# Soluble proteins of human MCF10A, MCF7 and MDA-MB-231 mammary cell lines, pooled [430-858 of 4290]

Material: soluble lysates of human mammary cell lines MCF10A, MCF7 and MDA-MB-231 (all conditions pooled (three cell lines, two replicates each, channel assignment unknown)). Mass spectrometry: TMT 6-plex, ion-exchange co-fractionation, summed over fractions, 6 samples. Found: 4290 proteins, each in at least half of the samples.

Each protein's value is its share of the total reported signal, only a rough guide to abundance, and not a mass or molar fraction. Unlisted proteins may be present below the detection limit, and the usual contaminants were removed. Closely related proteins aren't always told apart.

* PSMC6 [P62333] — 0.05%
* CUL2 [Q13617] — 0.05%
* LONP1 [P36776] — 0.05%
* NASP [P49321] — 0.05%
* SND1 [Q7KZF4] — 0.05%
* FBP1 [P09467] — 0.05%
* DNAJC7 [Q99615] — 0.05%
* EIF3G [O75821] — 0.05%
* SCRN1 [Q12765] — 0.05%
* NUDCD1 [Q96RS6] — 0.049%
* EEF1D [P29692] — 0.049%
* PAPSS2 [O95340] — 0.049%
* APEH [P13798] — 0.049%
* ROCK1 [Q13464] — 0.049%
* STK24 [Q9Y6E0] — 0.049%
* CAPG [P40121] — 0.049%
* MCM7 [P33993] — 0.049%
* CPOX [P36551] — 0.049%
* SF3B1 [O75533] — 0.048%
* XRN2 [Q9H0D6] — 0.048%
* ELAVL1 [Q15717] — 0.048%
* IPO9 [Q96P70] — 0.048%
* DHX15 [O43143] — 0.048%
* SMC2 [O95347] — 0.048%
* PPP5C [P53041] — 0.048%
* VBP1 [P61758] — 0.047%
* OGA [O60502] — 0.047%
* FDPS [P14324] — 0.047%
* COPG1 [Q9Y678] — 0.047%
* VARS1 [P26640] — 0.047%
* ACTR2 [P61160] — 0.047%
* TXNL1 [O43396] — 0.047%
* ESD [P10768] — 0.047%
* SNX5 [Q9Y5X3] — 0.046%
* TAGLN [Q01995] — 0.046%
* PGAM1 [P18669] — 0.046%
* PSME1 [Q06323] — 0.046%
* PCBP2 [Q15366] — 0.046%
* MAP1B [P46821] — 0.046%
* ACACA [Q13085] — 0.046%
* TFRC [P02786] — 0.046%
* PSMA3 [P25788] — 0.046%
* GGCT [O75223] — 0.046%
* API5 [Q9BZZ5] — 0.046%
* SF3B3 [Q15393] — 0.045%
* XPOT [O43592] — 0.045%
* EFHD2 [Q96C19] — 0.045%
* LASP1 [Q14847] — 0.045%
* PPP2R5D [Q14738] — 0.045%
* ETFB [P38117] — 0.045%
* USO1 [O60763] — 0.045%
* SEC13 [P55735] — 0.045%
* DST [Q03001] — 0.045%
* OAT [P04181] — 0.045%
* DLST [P36957] — 0.044%
* SF3A1 [Q15459] — 0.044%
* TOP1 [P11387] — 0.044%
* GOLGA4 [Q13439] — 0.044%
* CNN3 [Q15417] — 0.044%
* ETF1 [P62495] — 0.044%
* AP2B1 [P63010] — 0.044%
* SH3GL1 [Q99961] — 0.044%
* HGS [O14964] — 0.044%
* LIG1 [P18858] — 0.044%
* GFM1 [Q96RP9] — 0.043%
* CORO1B [Q9BR76] — 0.043%
* AKR1B1 [P15121] — 0.043%
* UGP2 [Q16851] — 0.043%
* PSMA1 [P25786] — 0.043%
* SUCLA2 [Q9P2R7] — 0.043%
* CHMP4B [Q9H444] — 0.043%
* EPS8L2 [Q9H6S3] — 0.043%
* VASP [P50552] — 0.043%
* EEF1A2 [Q05639] — 0.042%
* PRPF19 [Q9UMS4] — 0.042%
* MATR3 [P43243] — 0.042%
* SUB1 [P53999] — 0.042%
* RO60 [P10155] — 0.042%
* NUCKS1 [Q9H1E3] — 0.042%
* PPP1R7 [Q15435] — 0.042%
* PAPSS1 [O43252] — 0.042%
* VTA1 [Q9NP79] — 0.042%
* NIT2 [Q9NQR4] — 0.042%
* NPLOC4 [Q8TAT6] — 0.041%
* BTF3 [P20290] — 0.041%
* PSMA2 [P25787] — 0.041%
* SEPTIN7 [Q16181] — 0.041%
* RTCB [Q9Y3I0] — 0.041%
* PSMD10 [O75832] — 0.041%
* ASS1 [P00966] — 0.041%
* EIF4H [Q15056] — 0.041%
* DNMT1 [P26358] — 0.041%
* DNAJA1 [P31689] — 0.04%
* SF1 [Q15637] — 0.04%
* WASHC2A [Q641Q2] — 0.04%
* ATP6V1C1 [P21283] — 0.04%
* CAVIN1 [Q6NZI2] — 0.04%
* RANGAP1 [P46060] — 0.04%
* PSMB7 [Q99436] — 0.04%
* RCC1 [P18754] — 0.04%
* RRM1 [P23921] — 0.04%
* DNAJC3 [Q13217] — 0.04%
* EPB41L2 [O43491] — 0.04%
* RPRD1B [Q9NQG5] — 0.04%
* USP15 [Q9Y4E8] — 0.039%
* HMGB2 [P26583] — 0.039%
* PRDX6 [P30041] — 0.039%
* TFAM [Q00059] — 0.039%
* YBX1 [P67809] — 0.039%
* FLII [Q13045] — 0.039%
* EFTUD2 [Q15029] — 0.039%
* RPSA [P08865] — 0.039%
* RPS19 [P39019] — 0.039%
* ATP5F1B [P06576] — 0.039%
* PDXK [O00764] — 0.039%
* SRSF3 [P84103] — 0.039%
* CLUH [O75153] — 0.039%
* RPA2 [P15927] — 0.038%
* DDX6 [P26196] — 0.038%
* TOMM34 [Q15785] — 0.038%
* DDX3X/DDX3Y [O00571] — 0.038%
* RANBP2 [P49792] — 0.038%
* H1-2 [P16403] — 0.038%
* NAP1L1 [P55209] — 0.038%
* PC [P11498] — 0.038%
* RNMT [O43148] — 0.038%
* PRPF8 [Q6P2Q9] — 0.038%
* SET [Q01105] — 0.037%
* DNAJC8 [O75937] — 0.037%
* ERP29 [P30040] — 0.037%
* MCM2 [P49736] — 0.037%
* MVP [Q14764] — 0.037%
* HSD17B4 [P51659] — 0.037%
* CCAR2 [Q8N163] — 0.037%
* SRSF1 [Q07955] — 0.037%
* SCP2 [P22307] — 0.036%
* HTATSF1 [O43719] — 0.036%
* TARDBP [Q13148] — 0.036%
* PARK7 [Q99497] — 0.036%
* PPP3CA [Q08209] — 0.036%
* GLOD4 [Q9HC38] — 0.036%
* PSMB1 [P20618] — 0.036%
* SNX1 [Q13596] — 0.036%
* HMGB1/HMGB1P1 [P09429] — 0.036%
* XPNPEP1 [Q9NQW7] — 0.036%
* SEC23A [Q15436] — 0.036%
* GEMIN5 [Q8TEQ6] — 0.036%
* RABGAP1 [Q9Y3P9] — 0.036%
* TBCB [Q99426] — 0.036%
* PGM3 [O95394] — 0.036%
* NAPA [P54920] — 0.036%
* CPSF6 [Q16630] — 0.036%
* LRPAP1 [P30533] — 0.036%
* RAP1GDS1 [P52306] — 0.036%
* PACSIN2 [Q9UNF0] — 0.036%
* PLOD1 [Q02809] — 0.036%
* DDX19A [Q9NUU7] — 0.036%
* TES [Q9UGI8] — 0.036%
* CYCS [P99999] — 0.036%
* PSME3 [P61289] — 0.035%
* CBR1 [P16152] — 0.035%
* AKR1C3 [P42330] — 0.035%
* ACIN1 [Q9UKV3] — 0.035%
* TAGLN2 [P37802] — 0.035%
* SUCLG2 [Q96I99] — 0.035%
* NAA10 [P41227] — 0.035%
* BCCIP [Q9P287] — 0.035%
* NSF [P46459] — 0.035%
* UBR4 [Q5T4S7] — 0.035%
* PFKL [P17858] — 0.034%
* GNS [P15586] — 0.034%
* PPP2R2A [P63151] — 0.034%
* FARSB [Q9NSD9] — 0.034%
* H2BC14/H2BC15/H2BC9/… [Q99879] — 0.034%
* MMUT [P22033] — 0.034%
* S100A11 [P31949] — 0.034%
* PDLIM5 [Q96HC4] — 0.034%
* TCERG1 [O14776] — 0.034%
* CAP2 [P40123] — 0.034%
* NHERF1 [O14745] — 0.034%
* PBK [Q96KB5] — 0.034%
* CUL5 [Q93034] — 0.034%
* DENR [O43583] — 0.034%
* RBM4B [Q9BQ04] — 0.033%
* AGR2 [O95994] — 0.033%
* AP2A1 [O95782] — 0.033%
* USP9X/USP9Y [Q93008] — 0.033%
* APEX1 [P27695] — 0.033%
* GNB1 [P62873] — 0.033%
* UBA3 [Q8TBC4] — 0.033%
* METAP2 [P50579] — 0.033%
* PLAA [Q9Y263] — 0.033%
* SERBP1 [Q8NC51] — 0.033%
* LRRFIP1 [Q32MZ4] — 0.033%
* NACA [Q13765] — 0.033%
* CYFIP1 [Q7L576] — 0.033%
* CAT [P04040] — 0.033%
* CHORDC1 [Q9UHD1] — 0.032%
* HEXA [P06865] — 0.032%
* EHD2 [Q9NZN4] — 0.032%
* RMDN1 [Q96DB5] — 0.032%
* FERMT2 [Q96AC1] — 0.032%
* ASNS [P08243] — 0.032%
* ARPC2 [O15144] — 0.032%
* ERAP1 [Q9NZ08] — 0.032%
* MYH10 [P35580] — 0.032%
* ATP6V1A [P38606] — 0.032%
* CSRP1 [P21291] — 0.032%
* SERPINB1 [P30740] — 0.032%
* JUP [P14923] — 0.032%
* ME2 [P23368] — 0.032%
* RACK1 [P63244] — 0.032%
* SMARCC2 [Q8TAQ2] — 0.032%
* PRDX5 [P30044] — 0.032%
* TCEA1 [P23193] — 0.032%
* ACADM [P11310] — 0.032%
* TKFC [Q3LXA3] — 0.032%
* SEC24C [P53992] — 0.032%
* RPAP3 [Q9H6T3] — 0.031%
* KHSRP [Q92945] — 0.031%
* ABCE1 [P61221] — 0.031%
* HSP90AB2P [Q58FF8] — 0.031%
* UBFD1 [O14562] — 0.031%
* EIF2S3 [P41091] — 0.031%
* EIF3H [O15372] — 0.031%
* ECH1 [Q13011] — 0.031%
* EIF2S1 [P05198] — 0.031%
* MYL12A/MYL12B/MYL9 [P19105] — 0.031%
* MAPK1 [P28482] — 0.03%
* AIMP2 [Q13155] — 0.03%
* FAM50A [Q14320] — 0.03%
* LIMA1 [Q9UHB6] — 0.03%
* FKBP9 [O95302] — 0.03%
* SEC23B [Q15437] — 0.03%
* GSR [P00390] — 0.03%
* DNM1L [O00429] — 0.03%
* HPRT1 [P00492] — 0.03%
* CALU [O43852] — 0.03%
* ATXN2L [Q8WWM7] — 0.03%
* PDHA1 [P08559] — 0.03%
* DNAJC9 [Q8WXX5] — 0.03%
* RNF20 [Q5VTR2] — 0.03%
* CHMP2A [O43633] — 0.03%
* UFD1 [Q92890] — 0.03%
* FABP5 [Q01469] — 0.03%
* EIF3I [Q13347] — 0.03%
* TRIM33 [Q9UPN9] — 0.03%
* SEC23IP [Q9Y6Y8] — 0.03%
* ZC3H15 [Q8WU90] — 0.029%
* MAPK3 [P27361] — 0.029%
* PSMD7 [P51665] — 0.029%
* ARPC1B [O15143] — 0.029%
* AP1M1 [Q9BXS5] — 0.029%
* SBDS [Q9Y3A5] — 0.029%
* DYNC1LI2 [O43237] — 0.029%
* AP1G1 [O43747] — 0.029%
* BLMH [Q13867] — 0.029%
* PNPT1 [Q8TCS8] — 0.029%
* LSM2 [Q9Y333] — 0.029%
* NOLC1 [Q14978] — 0.029%
* STK10 [O94804] — 0.029%
* HNRNPUL1 [Q9BUJ2] — 0.029%
* NCAPD2 [Q15021] — 0.029%
* RCC2 [Q9P258] — 0.029%
* SHMT2 [P34897] — 0.029%
* PPP4R3A [Q6IN85] — 0.029%
* SMARCA4 [P51532] — 0.029%
* NUP50 [Q9UKX7] — 0.028%
* SWAP70 [Q9UH65] — 0.028%
* SUCLG1 [P53597] — 0.028%
* THUMPD1 [Q9NXG2] — 0.028%
* BTF3L4 [Q96K17] — 0.028%
* GYG1 [P46976] — 0.028%
* ELAC2 [Q9BQ52] — 0.028%
* PLCG1 [P19174] — 0.028%
* PSMD14 [O00487] — 0.028%
* EIF3M [Q7L2H7] — 0.028%
* TXN [P10599] — 0.028%
* DDX17 [Q92841] — 0.028%
* ME1 [P48163] — 0.028%
* TJP2 [Q9UDY2] — 0.028%
* SERPINB6 [P35237] — 0.028%
* CCAR1 [Q8IX12] — 0.028%
* EIF2AK2 [P19525] — 0.028%
* PLCB3 [Q01970] — 0.028%
* ALDH1A3 [P47895] — 0.028%
* FKBP2 [P26885] — 0.028%
* NONO [Q15233] — 0.028%
* GCLC [P48506] — 0.027%
* CSK [P41240] — 0.027%
* ENAH [Q8N8S7] — 0.027%
* SELENBP1 [Q13228] — 0.027%
* NARS1 [O43776] — 0.027%
* BZW2 [Q9Y6E2] — 0.027%
* SART3 [Q15020] — 0.027%
* EIF3J [O75822] — 0.027%
* VPS29 [Q9UBQ0] — 0.027%
* RBM25 [P49756] — 0.027%
* MCMBP [Q9BTE3] — 0.027%
* PPP2CA [P67775] — 0.027%
* TMPO [P42166] — 0.027%
* HK2 [P52789] — 0.027%
* CNN2 [Q99439] — 0.027%
* HMGB3 [O15347] — 0.027%
* DDX42 [Q86XP3] — 0.027%
* CIRBP [Q14011] — 0.027%
* TIPRL [O75663] — 0.027%
* EIF5 [P55010] — 0.027%
* RBM8A [Q9Y5S9] — 0.027%
* AHCYL1 [O43865] — 0.027%
* REXO2 [Q9Y3B8] — 0.027%
* TFG [Q92734] — 0.027%
* HSPE1 [P61604] — 0.027%
* RPS6KB1 [P23443] — 0.027%
* GSS [P48637] — 0.026%
* ELOC [Q15369] — 0.026%
* ADSS2 [P30520] — 0.026%
* PRKACA [P17612] — 0.026%
* SNRPA [P09012] — 0.026%
* MAPRE1 [Q15691] — 0.026%
* THRAP3 [Q9Y2W1] — 0.026%
* PSIP1 [O75475] — 0.026%
* TNPO1 [Q92973] — 0.026%
* CDV3 [Q9UKY7] — 0.026%
* DHX36 [Q9H2U1] — 0.026%
* PDCL3 [Q9H2J4] — 0.026%
* PRPF40A [O75400] — 0.026%
* EEF1B2 [P24534] — 0.026%
* RAB7A [P51149] — 0.026%
* LRRC47 [Q8N1G4] — 0.026%
* THOP1 [P52888] — 0.026%
* NMT1 [P30419] — 0.026%
* NQO1 [P15559] — 0.026%
* RPS20 [P60866] — 0.026%
* RAB10 [P61026] — 0.026%
* EIF4A3 [P38919] — 0.026%
* OGDH [Q02218] — 0.026%
* USP8 [P40818] — 0.026%
* EIF4E [P06730] — 0.026%
* EIF2A [Q9BY44] — 0.026%
* PTGR1 [Q14914] — 0.026%
* STAM2 [O75886] — 0.026%
* SRP14 [P37108] — 0.026%
* XPO5 [Q9HAV4] — 0.026%
* KIFBP [Q96EK5] — 0.026%
* NRDC [O43847] — 0.025%
* CA2 [P00918] — 0.025%
* PEPD [P12955] — 0.025%
* IL18 [Q14116] — 0.025%
* HDAC1 [Q13547] — 0.025%
* NAE1 [Q13564] — 0.025%
* RRM2 [P31350] — 0.025%
* PAFAH1B1 [P43034] — 0.025%
* MAP2K2 [P36507] — 0.025%
* PTPN1 [P18031] — 0.025%
* SEPTIN11 [Q9NVA2] — 0.025%
* PSMD4 [P55036] — 0.025%
* ASAP1 [Q9ULH1] — 0.025%
* SUPT5H [O00267] — 0.025%
* MESD [Q14696] — 0.025%
* STUB1 [Q9UNE7] — 0.025%
* ASH2L [Q9UBL3] — 0.025%
* TPM3 [P06753] — 0.025%
* ACTL6A [O96019] — 0.025%
* HMGN2 [P05204] — 0.025%
* ZFR [Q96KR1] — 0.025%
* CTSB [P07858] — 0.025%
* PAPOLA [P51003] — 0.025%
* RB1 [P06400] — 0.025%
* ALYREF [Q86V81] — 0.025%
* ACO1 [P21399] — 0.024%
* ADK [P55263] — 0.024%
* PALLD [Q8WX93] — 0.024%
* TWF2 [Q6IBS0] — 0.024%
* NLN [Q9BYT8] — 0.024%
* LUC7L2 [Q9Y383] — 0.024%
* TSFM [P43897] — 0.024%
* ALDOC [P09972] — 0.024%
* KYNU [Q16719] — 0.024%
* INPP4B [O15327] — 0.024%
* TRIM16 [O95361] — 0.024%
* SEC24D [O94855] — 0.024%
* BIN1 [O00499] — 0.024%
* ANXA8L1 [Q5VT79] — 0.024%
* KRT7 [P08729] — 0.024%
* HADH [Q16836] — 0.024%
* NCAPG [Q9BPX3] — 0.024%
* ALDH6A1 [Q02252] — 0.024%
* BLVRA [P53004] — 0.024%
* PPME1 [Q9Y570] — 0.024%
* PMPCA [Q10713] — 0.024%
* EFL1 [Q7Z2Z2] — 0.024%
* CHMP3 [Q9Y3E7] — 0.023%
* DECR1 [Q16698] — 0.023%
* PMM2 [O15305] — 0.023%
* GATD3 [P0DPI2] — 0.023%
* EIF3D [O15371] — 0.023%
* RABGGTA [Q92696] — 0.023%
* EPPK1 [P58107] — 0.023%
* PDXDC1 [Q6P996] — 0.023%
* CREB1 [P16220] — 0.023%
* EML4 [Q9HC35] — 0.023%
* PAWR [Q96IZ0] — 0.023%
* MYH14 [Q7Z406] — 0.023%
* FSCN1 [Q16658] — 0.023%
* GFUS [Q13630] — 0.023%
* ARPC3 [O15145] — 0.023%
* ABCF1 [Q8NE71] — 0.023%
* PSME2 [Q9UL46] — 0.023%
* PDPR [Q8NCN5] — 0.023%
* HMBS [P08397] — 0.023%
* DDAH1 [O94760] — 0.023%
* SFPQ [P23246] — 0.023%
* SUPT6H [Q7KZ85] — 0.023%
* AHNAK2 [Q8IVF2] — 0.023%
* PPP1CA [P62136] — 0.023%
* CBX1 [P83916] — 0.023%
* PARVA [Q9NVD7] — 0.023%
* ANXA11 [P50995] — 0.023%
* ALDH4A1 [P30038] — 0.023%
* OXSR1 [O95747] — 0.023%
* ELOB [Q15370] — 0.023%
* CAVIN2 [O95810] — 0.023%
* KPNA2 [P52292] — 0.022%
* GFRA1 [P56159] — 0.022%
* NPC2 [P61916] — 0.022%
* ARHGDIB [P52566] — 0.022%
* SLC4A1AP [Q9BWU0] — 0.022%
* STXBP2 [Q15833] — 0.022%